Bacillus subtilis 3-ketoacyl-CoA thiolase (fadA) [O32177]

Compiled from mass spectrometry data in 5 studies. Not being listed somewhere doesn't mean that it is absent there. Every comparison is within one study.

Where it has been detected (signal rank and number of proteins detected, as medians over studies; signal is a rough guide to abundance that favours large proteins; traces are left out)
  cultured cells  #980 of 1700 (3 studies, 190 to 1500)
  spores  #1200 of 1800 (1 study)

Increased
  transition phase vs late exponential phase, wild type [Bacillus subtilis 168 cells grown in LB]: 8.1-fold (n=4)
  transition phase vs late exponential phase, ymcA deletion [Bacillus subtilis 168 cells grown in LB]: 6.3-fold (n=4)
  transition phase vs late exponential phase, (p)ppGpp0 mutant [Bacillus subtilis 168 cells grown in LB]: quantified only in ppGpp0 transition (n=4)
  transition phase vs late exponential phase, (p)ppGpp0 ymcA double mutant [Bacillus subtilis 168 cells grown in LB]: quantified only in ppGpp0 ΔymcA transition (n=4)
  ymcA deletion vs wild type, late exponential phase [Bacillus subtilis 168 cells grown in LB]: 1.7-fold (n=4)
  20 h vs 8 h of biofilm growth [pellicle biofilm of Bacillus subtilis NCIB 3610]: 2.8-fold (n=3)
  32 h vs 8 h of biofilm growth [pellicle biofilm of Bacillus subtilis NCIB 3610]: 8.2-fold (n=3)